Homo sapiens HEL-S-103 (Heat shock 70 kDa protein 1A/1B) [A8K5I0]

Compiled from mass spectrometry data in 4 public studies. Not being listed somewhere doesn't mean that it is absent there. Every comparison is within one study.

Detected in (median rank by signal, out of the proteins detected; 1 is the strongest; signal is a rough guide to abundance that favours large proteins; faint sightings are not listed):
- prostate tumor orthograft (Homo sapiens with Mus musculus) [#50 of 3000 (1 study)]

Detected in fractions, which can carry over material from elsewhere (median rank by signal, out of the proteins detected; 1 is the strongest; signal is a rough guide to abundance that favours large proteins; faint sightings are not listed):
- HepG2 cells, culture medium [#58 of 1100 (1 study)]

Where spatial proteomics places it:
- nucleus [HCT116 cells]

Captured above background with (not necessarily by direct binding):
- Myc-trap pull-downs from human HEK293 cells overexpressing Myc-tagged protein; WT CBL pull-down vs empty vector: 2.2x (n=3)
- Myc-trap pull-downs from human HEK293 cells overexpressing Myc-tagged protein; CBL-70Z pull-down vs empty vector: 4.1x (n=3)